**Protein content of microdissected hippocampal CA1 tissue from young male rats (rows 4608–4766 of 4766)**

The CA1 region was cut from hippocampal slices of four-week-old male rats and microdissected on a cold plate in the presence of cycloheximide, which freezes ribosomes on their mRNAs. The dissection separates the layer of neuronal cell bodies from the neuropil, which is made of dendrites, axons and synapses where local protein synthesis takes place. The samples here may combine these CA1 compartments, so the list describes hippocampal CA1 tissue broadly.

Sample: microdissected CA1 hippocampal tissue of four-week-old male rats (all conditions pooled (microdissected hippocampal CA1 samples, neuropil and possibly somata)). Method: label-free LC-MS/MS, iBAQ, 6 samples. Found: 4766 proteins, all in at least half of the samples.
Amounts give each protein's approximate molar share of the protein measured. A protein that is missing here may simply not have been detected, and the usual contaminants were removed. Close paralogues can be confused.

4608. TRPM8 channel-associated factor 1 (Tcaf1); 0.22 ppm, seen in 5 of 6
4609. Sperm-associated antigen 7 (Spag7); 0.22 ppm, seen in 3 of 6
4610. LOC288526 protein (Akap17a); 0.22 ppm, seen in 3 of 6
4611. Insulin receptor (Insr); 0.22 ppm, seen in 4 of 6
4612. Peroxisomal acyl-coenzyme A oxidase 3 (Acox3); 0.21 ppm, seen in 5 of 6
4613. Ring finger protein 25 (Rnf25); 0.21 ppm, seen in 5 of 6
4614. Integrin-linked kinase-associated serine/threonine phosphatase 2C (Ilkap); 0.21 ppm, seen in 4 of 6
4615. Gasdermin A (Gsdma); 0.21 ppm, seen in 5 of 6
4616. Protein-tyrosine-phosphatase (Ptprt); 0.21 ppm, seen in 3 of 6
4617. Syntaxin-17 (Stx17); 0.21 ppm, seen in 3 of 6
4618. E3 ubiquitin-protein ligase TRIM33 (Trim33); 0.21 ppm, seen in 3 of 6
4619. Poly(A) polymerase (Papola); 0.2 ppm, seen in 3 of 6
4620. UPF2, regulator of nonsense mediated mRNA decay (Upf2); 0.2 ppm, seen in 5 of 6
4621. Tectonin beta-propeller repeat containing 2 (Tecpr2); 0.2 ppm, seen in 5 of 6
4622. Plexin-A3 (Plxna3); 0.2 ppm
4623. G protein nucleolar 3 like (Gnl3l); 0.2 ppm, seen in 3 of 6
4624. E3 ubiquitin-protein ligase (Hectd1); 0.2 ppm
4625. DNA-directed RNA polymerase II subunit GRINL1A (Polr2m); 0.2 ppm, seen in 5 of 6
4626. Phosphatidylinositol 4-kinase beta (Pi4kb); 0.19 ppm, seen in 3 of 6
4627. RING-type E3 ubiquitin transferase (Dzip3); 0.19 ppm, seen in 3 of 6
4628. Pre-mRNA-splicing factor CWC22 homolog (Cwc22); 0.19 ppm, seen in 3 of 6
4629. Mediator of RNA polymerase II transcription subunit 15 (Med15); 0.19 ppm, seen in 3 of 6
4630. Vacuolar protein sorting 13 homolog D (Vps13d); 0.19 ppm
4631. Spermatogenesis-associated protein 2 (Spata2); 0.18 ppm
4632. Golgi brefeldin A resistant guanine nucleotide exchange factor 1 (Gbf1); 0.18 ppm
4633. Kinesin-like protein KIF3C (Kif3c); 0.18 ppm
4634. Cation-independent mannose-6-phosphate receptor (Igf2r); 0.18 ppm, seen in 4 of 6
4635. Tax1-binding protein 1 homolog (Tax1bp1); 0.18 ppm, seen in 5 of 6
4636. Unconventional myosin-Ie (Myo1e); 0.18 ppm
4637. Elongator complex protein 4 (Elp4); 0.18 ppm, seen in 5 of 6
4638. Conserved oligomeric Golgi complex subunit 2 (Cog2); 0.18 ppm, seen in 5 of 6
4639. Zinc finger, MYND-type containing 8 (Zmynd8); 0.18 ppm, seen in 4 of 6
4640. Dishevelled associated activator of morphogenesis 2 (Daam2); 0.17 ppm, seen in 4 of 6
4641. Phospholipid-transporting ATPase ABCA3 (Abca3); 0.17 ppm
4642. Nuclear pore complex protein Nup85 (Nup85); 0.17 ppm, seen in 5 of 6
4643. Volume-regulated anion channel subunit LRRC8D (Lrrc8d); 0.17 ppm, seen in 5 of 6
4644. TBC1 domain family member 4 (Tbc1d4); 0.17 ppm, seen in 5 of 6
4645. Capping protein, Arp2/3 and myosin-I linker protein 3 (Carmil3); 0.17 ppm
4646. Gse1 coiled-coil protein (Gse1); 0.17 ppm, seen in 4 of 6
4647. Ribosomal protein S6 kinase alpha-1 (Rps6ka1); 0.17 ppm, seen in 5 of 6
4648. N-acetylgalactosamine-6-sulfatase (Galns); 0.17 ppm, seen in 3 of 6
4649. Calmegin (Clgn); 0.17 ppm, seen in 4 of 6
4650. Ribonucleoside-diphosphate reductase (Rrm1); 0.17 ppm, seen in 4 of 6
4651. Focadhesin (Focad); 0.17 ppm, seen in 5 of 6
4652. Filamin-C (Flnc); 0.17 ppm
4653. Pyridine nucleotide-disulfide oxidoreductase domain-containing protein 2 (Pyroxd2); 0.17 ppm, seen in 3 of 6
4654. AFG3 (ATPase family gene 3)-like 1 (Afg3l1); 0.16 ppm
4655. RUN and FYVE domain-containing protein 1 (Rufy1); 0.16 ppm, seen in 3 of 6
4656. Potassium channel tetramerization domain containing 17 (Kctd17); 0.16 ppm, seen in 4 of 6
4657. Death-associated protein kinase 1 (Dapk1); 0.16 ppm
4658. Nuclear autoantigenic sperm protein (Nasp); 0.15 ppm
4659. Laminin subunit beta-2 (Lamb2); 0.15 ppm
4660. NEDD4-binding protein 1 (N4bp1); 0.15 ppm
4661. Nuclear transcription factor, X-box binding 1 (Nfx1); 0.15 ppm
4662. E3 ubiquitin-protein ligase TTC3 (Ttc3); 0.15 ppm, seen in 3 of 6
4663. Potassium voltage-gated channel subfamily A member 6 (Kcna6); 0.15 ppm, seen in 5 of 6
4664. Conserved oligomeric Golgi complex subunit 5 (Cog5); 0.15 ppm
4665. Double-stranded RNA-specific editase 1 (Adarb1); 0.15 ppm, seen in 3 of 6
4666. SEC14-like lipid binding 1 (Sec14l1); 0.14 ppm
4667. Neuron navigator 3 (Nav3); 0.14 ppm
4668. Serine/threonine-protein kinase (Ulk1); 0.14 ppm
4669. Adenylate cyclase type 6 (Adcy6); 0.14 ppm
4670. TATA element modulatory factor (Tmf1); 0.14 ppm
4671. Sodium channel protein type 3 subunit alpha (Scn3a); 0.13 ppm
4672. [F-actin]-monooxygenase MICAL2 (Mical2); 0.13 ppm, seen in 5 of 6
4673. Cullin-associated NEDD8-dissociated protein 2 (Cand2); 0.13 ppm
4674. Eukaryotic translation initiation factor 4E nuclear import factor 1 (Eif4enif1); 0.13 ppm, seen in 4 of 6
4675. Nucleoporin 214 (Nup214); 0.13 ppm, seen in 3 of 6
4676. tRNA (34-2'-O)-methyltransferase regulator WDR6 (Wdr6); 0.13 ppm
4677. LIM domain and actin-binding protein 1 (Lima1); 0.13 ppm, seen in 4 of 6
4678. Integrator complex subunit 9 (Ints9); 0.13 ppm, seen in 4 of 6
4679. Dihydropyrimidine dehydrogenase [NADP(+)] (Dpyd); 0.13 ppm
4680. Alanine--tRNA ligase, mitochondrial (Aars2); 0.12 ppm
4681. Centrosomal protein of 97 kDa (Cep97); 0.12 ppm, seen in 4 of 6
4682. Beta-1,4 N-acetylgalactosaminyltransferase 1 (B4galnt1); 0.12 ppm, seen in 4 of 6
4683. Champ1; 0.12 ppm, seen in 3 of 6
4684. Cullin-9 (Cul9); 0.12 ppm
4685. PNMA family member 3 (Pnma3); 0.12 ppm, seen in 3 of 6
4686. RING1 and YY1 binding protein (Rybp); 0.12 ppm, seen in 3 of 6
4687. PTPRF interacting protein alpha 1 (Ppfia1); 0.11 ppm, seen in 3 of 6
4688. Integrator complex subunit 3 (Ints3); 0.11 ppm, seen in 3 of 6
4689. Euchromatic histone lysine methyltransferase 2 (Ehmt2); 0.11 ppm, seen in 5 of 6
4690. Ubiquitin carboxyl-terminal hydrolase (Usp35); 0.11 ppm
4691. Pleckstrin homology domain-containing family A member 4 (Plekha4); 0.11 ppm, seen in 3 of 6
4692. Laminin subunit alpha-4 (Lama4); 0.11 ppm, seen in 3 of 6
4693. Proline/serine-rich coiled-coil protein 1 (Psrc1); 0.11 ppm, seen in 3 of 6
4694. FYVE, RhoGEF and PH domain-containing protein 4 (Fgd4); 0.11 ppm
4695. Myotubularin (Mtm1); 0.11 ppm, seen in 4 of 6
4696. Poly(ADP-ribose) glycohydrolase (Parg); 0.11 ppm, seen in 5 of 6
4697. FRY like transcription coactivator (Fryl); 0.11 ppm
4698. Transcriptional regulator ATRX (Atrx); 0.1 ppm, seen in 3 of 6
4699. GRIP and coiled-coil domain-containing protein 2 (Gcc2); 0.1 ppm, seen in 4 of 6
4700. DNA-directed RNA polymerase (Polr3a); 0.1 ppm, seen in 5 of 6
4701. Extl3; 0.1 ppm, seen in 3 of 6
4702. Lysosomal-trafficking regulator (Lyst); 0.1 ppm
4703. DENN domain containing 4B (Dennd4b); 0.1 ppm, seen in 5 of 6
4704. Steroid hormone receptor ERR1 (Esrra/Esrrb); 0.1 ppm, seen in 3 of 6
4705. FERM and PDZ domain containing 4 (Frmpd4); 0.099 ppm
4706. Phosphatidylinositol glycan anchor biosynthesis, class G (Pigg); 0.098 ppm, seen in 3 of 6
4707. A0A0G2K4U7; 0.098 ppm
4708. Peroxisomal ATPase PEX6 (Pex6); 0.096 ppm, seen in 5 of 6
4709. Peroxisomal carnitine O-octanoyltransferase (Crot); 0.094 ppm, seen in 4 of 6
4710. Vacuolar fusion protein MON1 homolog (Mon1a); 0.094 ppm, seen in 5 of 6
4711. Schlafen family member 5 (Slfn5); 0.094 ppm
4712. phosphatidate phosphatase (Lpin2); 0.09 ppm, seen in 4 of 6
4713. TNFAIP3 interacting protein 1 (Tnip1); 0.09 ppm, seen in 4 of 6
4714. Fibronectin (Fn1); 0.089 ppm
4715. Zinc finger protein neuro-d4 (Dpf1); 0.089 ppm, seen in 3 of 6
4716. Large ribosomal subunit protein bL17m (Mrpl17); 0.089 ppm, seen in 4 of 6
4717. P-type phospholipid transporter (Abca1); 0.089 ppm, seen in 5 of 6
4718. ubiquitinyl hydrolase 1 (Otud4); 0.089 ppm, seen in 4 of 6
4719. Pleckstrin homology and RhoGEF domain containing G1 (Plekhg1); 0.088 ppm, seen in 4 of 6
4720. APC membrane recruitment protein 3 (Amer3); 0.086 ppm, seen in 4 of 6
4721. Nesprin-1 (Syne1); 0.085 ppm
4722. Unconventional myosin-IXa (Myo9a); 0.083 ppm
4723. Protein strawberry notch homolog 1 (Sbno1); 0.083 ppm, seen in 3 of 6
4724. Rapgef6; 0.082 ppm
4725. Bbs1; 0.08 ppm
4726. Lon protease homolog 2, peroxisomal (Lonp2); 0.079 ppm
4727. Exophilin 5 (Exph5); 0.078 ppm, seen in 4 of 6
4728. E3 ubiquitin-protein ligase MYCBP2 (Mycbp2); 0.077 ppm, seen in 5 of 6
4729. Nuclear RNA export factor 1 (Nxf1); 0.076 ppm, seen in 4 of 6
4730. Regulation of nuclear pre-mRNA domain containing 2 (Rprd2); 0.076 ppm, seen in 3 of 6
4731. ATP-binding cassette sub-family A member 7 (Abca7); 0.075 ppm
4732. DOP1 leucine zipper like protein A (Dop1a); 0.074 ppm
4733. Protein argonaute (Ago3); 0.072 ppm
4734. E3 ubiquitin-protein ligase (Ubr3); 0.07 ppm
4735. Leucine-rich repeat LGI family, member 3 (Lgi3); 0.069 ppm, seen in 3 of 6
4736. Ubiquitin carboxyl-terminal hydrolase (Usp24); 0.068 ppm
4737. Caskin-2 (Caskin2); 0.066 ppm, seen in 3 of 6
4738. ATP-dependent RNA helicase DHX29 (Dhx29); 0.061 ppm, seen in 4 of 6
4739. Golgi phosphoprotein 3 (Golph3); 0.06 ppm, seen in 3 of 6
4740. Integrin beta (Itgb2); 0.057 ppm, seen in 4 of 6
4741. ATPase WRNIP1 (Wrnip1); 0.056 ppm, seen in 3 of 6
4742. tRNA (adenine(58)-N(1))-methyltransferase catalytic subunit TRMT61A (Trmt61a); 0.055 ppm, seen in 3 of 6
4743. Cap binding complex dependent translation initiation factor (Ctif); 0.054 ppm, seen in 4 of 6
4744. RB binding protein 6, ubiquitin ligase (Rbbp6); 0.054 ppm, seen in 5 of 6
4745. GRAM domain-containing protein 2B (Gramd2b); 0.052 ppm, seen in 5 of 6
4746. Sidekick cell adhesion molecule 2 (Sdk2); 0.052 ppm
4747. Nuclear receptor co-repressor 2 (Ncor2); 0.049 ppm, seen in 4 of 6
4748. Transforming, acidic coiled-coil containing protein 1 (Tacc1); 0.045 ppm
4749. DNA-binding protein SATB (Satb2); 0.044 ppm, seen in 3 of 6
4750. Unc-80 homolog, NALCN channel complex subunit (Unc80); 0.042 ppm, seen in 5 of 6
4751. RNA polymerase II-associated protein 1 (Rpap1); 0.04 ppm, seen in 4 of 6
4752. Leukocyte receptor cluster member 8 (Leng8); 0.04 ppm, seen in 3 of 6
4753. WD repeat domain 33 (Wdr33); 0.039 ppm, seen in 3 of 6
4754. S-phase cyclin A-associated protein in the ER (Scaper); 0.037 ppm, seen in 3 of 6
4755. Mediator of RNA polymerase II transcription subunit 1 (Med1); 0.037 ppm
4756. Bridge-like lipid transfer protein family member 1 (Bltp1); 0.031 ppm, seen in 5 of 6
4757. SZT2 subunit of KICSTOR complex (Szt2); 0.031 ppm
4758. BICD cargo adaptor 1 (Bicd1); 0.03 ppm, seen in 4 of 6
4759. Zfp113; 0.029 ppm, seen in 3 of 6
4760. Heparan sulfate proteoglycan 2 (Hspg2); 0.028 ppm, seen in 5 of 6
4761. Rat GCP360 (Golgb1); 0.026 ppm, seen in 4 of 6
4762. Zinc fingers and homeoboxes protein 1 (Zhx1); 0.02 ppm, seen in 3 of 6
4763. Structural maintenance of chromosomes flexible hinge domain containing 1 (Smchd1); 0.02 ppm, seen in 3 of 6
4764. Uveal autoantigen with coiled-coil domains and ankyrin repeats (Uaca); 0.019 ppm, seen in 3 of 6
4765. non-specific serine/threonine protein kinase (Mast4); 0.014 ppm, seen in 3 of 6
4766. Death-inducer obliterator 1 (Dido1); 0.014 ppm, seen in 4 of 6